# Water-soluble metabolites in human prostate cancer tissue measured by targeted negative-mode LC-MRM

Frozen, pathologically verified prostate tumour tissue from patients was homogenized in cold methanol and water, then partitioned with chloroform. The aqueous, protein-depleted extract was analysed by hydrophilic interaction chromatography and multiple reaction monitoring on a triple quadrupole instrument. The assay was a targeted panel of about 240 water-soluble metabolites chosen for their roles in central metabolic pathways. This page covers a small subset of that panel, measured in negative ion mode.

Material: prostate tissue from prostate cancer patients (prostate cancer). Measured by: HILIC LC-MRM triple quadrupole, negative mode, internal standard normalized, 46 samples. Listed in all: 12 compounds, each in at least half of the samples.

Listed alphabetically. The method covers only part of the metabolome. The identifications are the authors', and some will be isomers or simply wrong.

Carbamoyl phosphate
Citric acid
Dihomo-gamma-linolenic acid
Geranyl diphosphate
Gluconic acid
Glucose or Fructose
Hydroxyglutaric acid
Mannose
Methylmalonic acid
N-Acetylserine
Pyruvic acid
Ribose

Most of the molecules belong to central carbon metabolism: sugars and pyruvate from glycolysis, ribose and gluconate from the pentose phosphate branch, and citrate from the citric acid cycle. Hydroxyglutarate is also measured; its 2-hydroxyglutarate form accumulates in tumours with mutant isocitrate dehydrogenase. Glucose and fructose were not distinguished by this method, and the list is limited to what the targeted panel was set up to detect.